Xenopus laevis tubb2, Tubulin beta-2 chain [P13602]

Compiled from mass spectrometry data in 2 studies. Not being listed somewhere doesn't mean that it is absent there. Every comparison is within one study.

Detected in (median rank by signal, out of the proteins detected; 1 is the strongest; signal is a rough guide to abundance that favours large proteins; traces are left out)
  oocytes  no. 200 of 5100 (1 study)

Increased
  Xenopus laevis A6-MCI kidney epithelial cells (inducible Multicilin); dexamethasone (48 h) vs not induced: 2.2-fold (n=3)
  Xenopus laevis A6-MCI kidney epithelial cells (inducible Multicilin); dexamethasone (72 h) vs not induced: 2.8-fold (n=3)